## Xenopus laevis eef1b (Elongation factor 1-beta)

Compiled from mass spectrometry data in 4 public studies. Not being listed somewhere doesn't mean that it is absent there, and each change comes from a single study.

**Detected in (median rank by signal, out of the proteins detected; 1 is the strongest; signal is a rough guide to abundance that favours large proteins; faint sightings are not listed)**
- animal cap blastomeres — no. 77 of 740 (1 study)

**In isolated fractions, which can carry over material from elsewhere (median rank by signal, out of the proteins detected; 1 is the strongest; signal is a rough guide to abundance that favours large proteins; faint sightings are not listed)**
- egg extract, sucrose gradient fraction — no. 120 of 2000 (1 study)
- egg extract, chromatin — no. 130 of 500 (1 study)

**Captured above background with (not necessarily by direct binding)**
- SCAI-N antibody pull-down vs control IgG [antibody pull-downs from Xenopus laevis egg extract]: 39× (n=4)